Transmembrane protein 170A (TMEM170A), Homo sapiens

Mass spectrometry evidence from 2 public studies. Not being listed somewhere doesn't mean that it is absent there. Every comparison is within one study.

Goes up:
  human Ff-I01 iPSCs differentiated into hepatocyte-like cells in 2D culture | day 4 of differentiation vs day 0 iPSCs | 2.9-fold (n=2)
  human Ff-I01 iPSCs differentiated into hepatocyte-like cells in 2D culture | day 7 of differentiation vs day 0 iPSCs | 2.7-fold (n=3)
  human Ff-I01 iPSCs differentiated into hepatocyte-like cells in 2D culture | day 9 of differentiation vs day 0 iPSCs | 2.2-fold (n=3)
  human Ff-I01 iPSCs differentiated into hepatocyte-like cells in 2D culture | day 11 of differentiation vs day 0 iPSCs | 2.6-fold (n=3); this study has 3 more such comparisons

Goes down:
  migrasomes purified from human 786-O renal carcinoma cells | ITM2B knockdown vs control | 1.8-fold (n=3)